## mao Amine oxidase [flavin-containing] in Danio rerio

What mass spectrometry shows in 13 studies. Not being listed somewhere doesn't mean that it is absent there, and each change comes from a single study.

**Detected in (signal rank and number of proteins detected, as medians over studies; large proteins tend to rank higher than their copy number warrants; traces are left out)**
gut [no. 43 of 480 (1 study)]
brain [no. 94 of 800 (1 study)]
retina [no. 190 of 1300 (1 study)]
gastrointestinal tract [no. 230 of 1700 (1 study)]
liver [no. 320 of 3000 (2 studies, 200 to 450)]
ventricle [no. 520 of 5000 (1 study)]
atrium [no. 610 of 5300 (1 study)]
PAC2 cells [no. 960 of 6400 (1 study)]
larva [no. 960 of 3500 (2 studies, 360 to 1600)]
testis [no. 740 of 1100 (1 study)]
eye [no. 1600 of 2700 (1 study)]
larval trunk [no. 2900 of 5700 (1 study)]

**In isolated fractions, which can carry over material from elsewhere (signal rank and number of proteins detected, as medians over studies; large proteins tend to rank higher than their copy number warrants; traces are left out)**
skeletal muscle, mitochondria [no. 280 of 1100 (1 study)]